TGGT1_223420 – DnaJ domain-containing protein, Toxoplasma gondii

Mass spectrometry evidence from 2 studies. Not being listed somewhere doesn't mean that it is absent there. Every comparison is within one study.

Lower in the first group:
- Toxoplasma gondii tachyzoites (RH dKU80 background) complemented with TgPRO, grown in human fibroblasts and isolated; 1% oxygen vs 21% oxygen, in parasites with wild-type TgPRO: 1.3-fold (n=3)
- Toxoplasma gondii tachyzoites (RH dKU80 background) complemented with TgPRO, grown in human fibroblasts and isolated; 1% oxygen vs 21% oxygen, in parasites with RNA-binding-deficient TgPRO mutant: 1.4-fold (n=3)

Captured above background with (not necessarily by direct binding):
- streptavidin pull-downs of biotinylated proteins from Toxoplasma gondii RH tachyzoites; TgTEP-TurboID vs wild type, 30 min biotin: quantified only in TgTEP-TurboID 30 min (n=3)